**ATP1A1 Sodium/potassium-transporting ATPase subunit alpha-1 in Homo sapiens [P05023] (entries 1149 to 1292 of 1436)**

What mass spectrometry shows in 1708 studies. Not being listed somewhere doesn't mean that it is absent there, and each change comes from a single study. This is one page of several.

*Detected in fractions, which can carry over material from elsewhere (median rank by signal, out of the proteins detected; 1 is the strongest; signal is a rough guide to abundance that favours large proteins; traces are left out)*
- cerebral organoids, extracellular vesicles	no. 230 of 1300 (1 study)
- omentum, extracellular matrix	no. 180 of 730 (1 study)
- HEK293 cells, nucleoplasm	no. 400 of 3700 (2 studies, 220 to 580)
- cancer-associated fibroblasts, culture medium	no. 430 of 4100 (1 study)
- breast cancer bone metastatic cells, Dact1 condensates	no. 220 of 1100 (1 study)
- HUVEC, extracellular vesicles (Homo sapiens with Zika virus)	no. 180 of 660 (1 study)
- blood plasma, extracellular vesicles	no. 330 of 2200 (4 studies, 150 to 540)
- blood plasma, depleted of abundant proteins	no. 360 of 2700 (2 studies, 60 to 670)
- IMR-90 cells, soluble fraction	no. 600 of 7100 (1 study)
- pancreatic cancer cell lines, culture medium	no. 380 of 2900 (2 studies, 140 to 630)
- MDA-MB-231 cells, mitochondria	no. 330 of 2100 (1 study)
- HCT116 cells, cytoplasm	no. 400 of 3000 (2 studies, 92 to 710)
- fibroblasts, culture medium	no. 280 of 1300 (1 study)
- induced pluripotent stem cells, culture medium	no. 310 of 1600 (1 study)
- apoptotic bodies, extracellular vesicles	no. 380 of 2200 (1 study)
- MDS-L cells, nucleus	no. 390 of 2400 (1 study)
- lung, soluble fraction	no. 390 of 2300 (1 study)
- MHCC97L cells, extracellular vesicles	no. 320 of 1500 (1 study)
- BEAS-2B cells, nucleus	no. 500 of 3600 (1 study)
- amniotic fluid, extracellular vesicles	no. 490 of 3400 (3 studies, 200 to 730)
- fetal cortex cerebroids, insoluble extracellular matrix fraction	no. 430 of 2500 (1 study)
- breast adipose tissue, extracellular vesicles	no. 410 of 2300 (1 study)
- HBEC34-KT cells, culture medium	no. 630 of 5000 (1 study)
- RKO cells, culture medium	no. 420 of 2200 (1 study)
- coronary artery endothelial cells, nucleus	no. 310 of 1200 (1 study)
- breast fibroblasts, extracellular vesicles	no. 310 of 1100 (1 study)
- colorectal cancer cell lines, culture medium	no. 590 of 4100 (1 study)
- BJ fibroblasts, protein aggregates	no. 360 of 1500 (1 study)
- HEK293 cells, chromatin	no. 640 of 4500 (1 study)
- substantia nigra pars compacta, neuromelanin granules	no. 330 of 1200 (1 study)
- lung cancer cell lines, culture medium	no. 620 of 4100 (1 study)
- 3D bone model, culture medium	no. 460 of 2300 (1 study)
- ASC52telo cells, extracellular vesicles	no. 600 of 3700 (1 study)
- MDA-MB-231 cells, cytosol	no. 630 of 4200 (1 study)
- HEK293 cells, polysome fractions 9-10	no. 520 of 2900 (1 study)
- A431 cells, culture medium	no. 330 of 1100 (1 study)
- MDA-MB-231 cells, culture medium	no. 540 of 3000 (1 study)
- iPSC-derived motor neurons, synaptosomes	no. 570 of 3300 (1 study)
- T47D cells, mitochondria	no. 460 of 2100 (1 study)
- U2OS cells, chromatin	no. 600 of 3600 (2 studies, 550 to 660)
- cerebral cortex, sarkosyl-insoluble fraction	no. 440 of 1800 (1 study)
- bronchoalveolar lavage fluid, depleted of abundant proteins	no. 430 of 1700 (1 study)
- C-33 A cells, cytoplasm	no. 530 of 2300 (1 study)
- RPE1 cells, DNA-protein cross-links	no. 520 of 2200 (1 study)
- U2OS cells, nucleus	no. 630 of 3100 (1 study)
- HAP1 cells, nucleus	no. 520 of 2100 (1 study)
- THP-1 macrophages, lipid droplets	no. 450 of 1600 (1 study)
- HEK293F cells, cytoplasm	no. 880 of 5700 (1 study)
- hippocampus, lysis buffer extract	no. 770 of 4300 (1 study)
- LS1034 cells, culture medium	no. 890 of 5700 (1 study)
- Caco-2 cells, culture medium	no. 540 of 2000 (1 study)
- liver, RIPA-soluble fraction	no. 580 of 2200 (1 study)
- frontal cortex, sarkosyl-insoluble fraction	no. 610 of 2100 (1 study)
- HT-29 cells, culture medium	no. 630 of 2200 (1 study)
- NCI-H358 tumoroids, extracellular matrix extract	no. 700 of 2500 (1 study)
- SW480 cells, culture medium	no. 840 of 3700 (2 studies, 530 to 1200)
- MIA PaCa-2 cells, culture medium	no. 740 of 2600 (1 study)
- BLaER1 cells, chromatin	no. 1000 of 4800 (1 study)
- Huh7 cells, nucleus	no. 1000 of 4200 (1 study)
- IMR-90 cells, insoluble fraction	no. 1400 of 7300 (1 study)
- naive pluripotent stem cells, chromatin	no. 1300 of 5600 (1 study)
- iPSC-derived cardiac fibroblast matrix, decellularized extracellular matrix	no. 1600 of 5700 (1 study)

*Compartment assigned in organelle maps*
- plasma membrane	U2OS cells, Flp-In 293 cells, MRC-5 cells, fibroblasts, HFFF2 cells, HCC827 cells, NCI-H322 cells, U251 cells, liver, HEK293 cells, SGBS adipocytes, SGBS preadipocytes, THP-1 cells, CFBE41o- cells, A549 cells

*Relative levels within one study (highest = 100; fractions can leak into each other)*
- HBMEC/ciB cells plasma membrane 100, hCMEC/D3 cells plasma membrane 99, hCMEC/D3 cells crude membranes 50, HBMEC/ciB cells crude membranes 49
- HCC1937 cells 100, HCC70 cells 97, SK-BR-3 cells 84, BT-549 cells 73, down to LCC2 cells 42
- induced pluripotent stem cells 100, neural progenitor cells 22, cortical neurons 20
- SEM cells cell surface 100, REH cells cell surface 98, EBV B lymphoblastoid cells cell surface 94, TOM-1 cells cell surface 64, down to KOPN-8 cells cell surface 19
- PL-21 cells 100, PLB-985 cells 99, HL-60 cells 96, SD-1 cells 96, down to SET-2 cells 34
- TALL-104 cells 100, CCRF-SB cells 96, COG-LL-356h cells 96, NALL-1 cells 83, down to COG-LL-402h cells 34
- COR-L24 cells 100, SU.86.86 cells 70, KYSE-270 cells 62, TT cells 48
- Hs 766T cells 100, AsPC-1 cells 55, MIA PaCa-2 cells 28, PL45 cells 27
- spinal cord 100, subplate 50, cerebellar white matter 47, cerebral cortex 33, down to medial ganglionic eminence 13
- NUGC cells 100, MKN cells 41, HFE cells 28
- fractions of trophectoderm stem cells: extracellular vesicles 100, nanovesicles 13, whole 10
- CAL-33 cells 100, HEK293T cells 45, SK-N-AS cells 34, Jurkat cells 19
- stromal vascular fraction 100, white adipose tissue 56, adipocytes 32
- Huh7 cells 100, HuH-6 cells 98, HepG2 cells 77, SNU-387 cells 74, down to PLC/PRF/5 cells 43
- A431 cells 100, SK-MEL-2 cells 55, LPS141 cells 43, NCI-H1975 cells 34, down to Jurkat cells 15
- SW1990 cells 100, HPAC cells 76, AsPC-1 cells 61, MIA PaCa-2 cells 30, down to PANC-1 cells 23
- HepG2 cells 100, LNCaP cells 88, GAMG cells 74, MCF7 cells 38, down to RKO cells 10
- Huh7 cells 100, Huh-6 cells 98, PH5CM-LTb1 cells 86, HepG2 cells 77, down to PLC/PRF/5 cells 43
- CaOV3 cells 100, JHOC-5 cells 88, OVSAHO cells 77, KURAMOCHI cells 76, down to A2780 cells 35
- bone marrow reticulocytes 100
- fractions of neural stem cells: nucleus 100, whole 55, cytosol 36
- terminal ileum 100, proximal colon 54, distal colon 48
- fractions of HEK293T cells: REEP5-positive ER membrane vesicles 100, microsomes 82, whole 32
- fractions of MDA-MB-231 cells: large extracellular vesicles 100, motile vesicles 74, blebbisomes 58, small extracellular vesicles 29

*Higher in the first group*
- human A549 lung carcinoma cells (lysate) | actinomycin D + nutlin-3a vs untreated | 2.1× (n=3)
- human A549 lung adenocarcinoma cells | dexamethasone (1 µM, 48 h) vs untreated | 2.5× (n=4)
- primary B cells isolated from human peripheral blood and cultured | EBV infection (2 days) vs uninfected | 1.4× (n=3)
- primary B cells isolated from human peripheral blood and cultured | EBV infection (4 days) vs uninfected | 2.1× (n=3)
- primary B cells isolated from human peripheral blood and cultured | EBV infection (7 days) vs uninfected | 2.1× (n=3)
- primary B cells isolated from human peripheral blood and cultured | EBV infection (14 days) vs uninfected | 2.2× (n=3)
- primary B cells isolated from human peripheral blood and cultured | EBV infection (28 days) vs uninfected | 2.8× (n=3)
- blood plasma of women with a live birth after infertility | third trimester vs first trimester, unassisted conception | 2× (n=4)
- human bone marrow-derived mesenchymal stromal cells expanded in culture | adipogenic differentiation (14 days) vs undifferentiated | 1.9× (n=5)
- primary human coronary artery endothelial cells cultured for 7 days | 1% O2 vs 20% O2 for 7 days | 2.4× (n=5)
- 10-week cortical organoids differentiated from human induced pluripotent stem cells vs human induced pluripotent stem cells (UCLiOO017-A-1 line) | cortical organoids (IDMA medium) vs undifferentiated iPSCs | 2.4× (n=3)
- 10-week cortical organoids differentiated from human induced pluripotent stem cells vs human induced pluripotent stem cells (UCLiOO017-A-1 line) | cortical organoids (BrainPhys medium) vs undifferentiated iPSCs | 3× (n=3)
- cultured human cells | STM METTL3 inhibitor vs DMSO | 1.3× (n=4)
- extracellular matrix purified from cultured human dermal fibroblasts with inducible shRNA, treated with sorbitol | doxycycline-induced anti-PRSS35 shRNA vs anti-PRSS35 shRNA without doxycycline (DMSO) | 1.7× (n=3)
- esophageal biopsies from humans | Barrett's esophagus vs normal esophagus | 2.3× (n=5)
- human gingival fibroblasts cultured in vitro | HSV-1 infection 48 h vs 0 h | 1.5× (n=3)
- human gingival fibroblasts cultured in vitro | HSV-1 infection 72 h vs 0 h | 1.6× (n=3)
- patient-derived GNS166 glioma stem cells cultured as adherent neural stem cell cultures | 5 µM FRB44 vs untreated | 1.9× (n=4)
- patient-derived GNS166 glioma stem cells cultured as adherent neural stem cell cultures | 5 µM FRB56 vs untreated | 1.9× (n=4)
- human GSC456 glioblastoma stem cells | YRDC knockdown vs control knockdown, both in high threonine medium | 1.5× (n=4)
- human H1944 lung adenocarcinoma cells grown after hormone deprivation | hydrocortisone (2.75 µM, 48 h) vs vehicle | 2× (n=3)
- human Hap1 cells | chloroquine vs untreated | 1.4× (n=2)
- human Hap1 cells | chloroquine vs untreated, both DDI2 knockout | 1.4× (n=2)
- human HCT116 colorectal cancer cells | CSC-enriched spheroids in serum-free 3D culture vs adherent parental cells in serum-containing medium | 1.9× (n=3)
- cytosolic fraction of human HEK293 cells | MG132 vs untreated, in wild type | 2.4× (n=3)
- cytosolic fraction of human HEK293 cells | MG132 vs untreated, in Tim8b knockout | 2.7× (n=3)
- human HEK293T cells | MG132 vs DMSO in cysteine-free medium | 1.8× (n=4)
- lysosomes purified from human HEK293T cells | LYSET knockout vs wild type | 5× (n=3)
- differentiated human HepaRG hepatocyte-like cells | high-dose deoxynivalenol vs DMSO vehicle | 1.5× (n=4)
- human induced pluripotent stem cells undergoing hepatogenic differentiation | day 12 of hepatogenic differentiation vs day 0 undifferentiated | 1.6× (n=4)
- human induced pluripotent stem cells undergoing hepatogenic differentiation | day 12 of HC3X differentiation vs day 0 undifferentiated | 1.9× (n=4)
- human induced pluripotent stem cells undergoing hepatogenic differentiation | day 20 of HC3X differentiation vs day 0 undifferentiated | 1.6× (n=4)
- induced hepatocytes differentiated from human iPSCs in culture vs human induced pluripotent stem cells | induced hepatocytes vs iPSCs, both control | 1.7× (n=5)
- day-12 induced neurons derived from human H9 embryonic stem cells | ATG12 knockout vs wild type | 1.4× (n=3)
- human iPSC-derived NGN2-induced glial-free excitatory neurons (igNeurons) differentiated from iPSCs | day 40 neurons vs undifferentiated iPSCs | 2.8× (n=3)
- human iPSC-derived cardiomyocytes | day 60 vs day 5 of maturation, wild type | 3.2× (n=3)
- human iPSC-derived cardiomyocytes | day 60 vs day 5 of maturation, cTnC D65A mutant | 3.7× (n=3)
- human induced pluripotent stem cells differentiated into keratinocytes in culture | day 17 of differentiation vs day 0 | 2.2× (n=5)
- human iPSC-derived microglia from healthy control lines | LPS (100 ng/ml, 24 h) vs untreated | 2.3× (n=2, technical repeats)
- human Ff-I01 iPSCs differentiated into hepatocyte-like cells in 2D culture | day 7 of differentiation vs day 0 iPSCs | 1.4× (n=3)
- human Ff-I01 iPSCs differentiated into hepatocyte-like cells in 2D culture | day 9 of differentiation vs day 0 iPSCs | 1.6× (n=3)
- human Ff-I01 iPSCs differentiated into hepatocyte-like cells in 2D culture | day 11 of differentiation vs day 0 iPSCs | 1.6× (n=3)
- human Ff-I01 iPSCs differentiated into hepatocyte-like cells in 2D culture | day 13 of differentiation vs day 0 iPSCs | 2.4× (n=3); this study has 2 more such comparisons
- human jejunal enteroids derived from adult stem cells | basal-out suspension culture vs Matrigel culture, both in differentiation medium for 6 days | 2.5× (n=4)
- human jejunal enteroids derived from adult stem cells | apical-out suspension culture vs Matrigel culture, both in differentiation medium for 6 days | 3.3× (n=4)
- lysosomes isolated by Lyso-IP from human K562 CRISPRi cells (total lysosomal extract) | MYLIP knockdown vs non-targeting control | 1.4× (n=3)
- lysosomes isolated by Lyso-IP from human K562 CRISPRi cells (total lysosomal extract) | ATP6V1E1 knockdown vs non-targeting control | 2× (n=3)
- human K562 chronic myeloid leukemia cells and their imatinib-resistant derivative ImR | imatinib-resistant ImR vs parental K562, both drug-free | 1.4× (n=4)
- immortalized human KM155C25 skeletal muscle satellite cells | differentiation day 1 (24 h) vs proliferating myoblasts (day -1) | 1.4× (n=3)
- immortalized human KM155C25 skeletal muscle satellite cells | differentiation day 2 (48 h) vs proliferating myoblasts (day -1) | 1.4× (n=3)
- immortalized human KM155C25 skeletal muscle satellite cells | differentiation day 3 (72 h) vs proliferating myoblasts (day -1) | 1.6× (n=3)
- immortalized human KM155C25 skeletal muscle satellite cells | differentiation day 4 (96 h) vs proliferating myoblasts (day -1) | 1.7× (n=3)
- RIPA-insoluble protein fraction of human liver tissue | severe alcohol-related hepatitis vs healthy liver | 2.1× (n=11)
- human LNCaP prostate cancer cells vs human RWPE-1 benign prostate epithelial cells | LNCaP prostate cancer cells vs benign RWPE-1 cells, both in MEM | 1.8× (n=3)
- surgically resected lung tissue from lung adenocarcinoma patients | lung adenocarcinoma vs matched adjacent normal lung | 2.4× (n=22)
- monocyte-derived myeloid cells from healthy human blood donors vs monocytes from healthy human blood donors | M1 macrophages vs monocytes | 2.3× (n=3)
- monocyte-derived myeloid cells from healthy human blood donors vs monocytes from healthy human blood donors | M2 macrophages vs monocytes | 2.5× (n=3)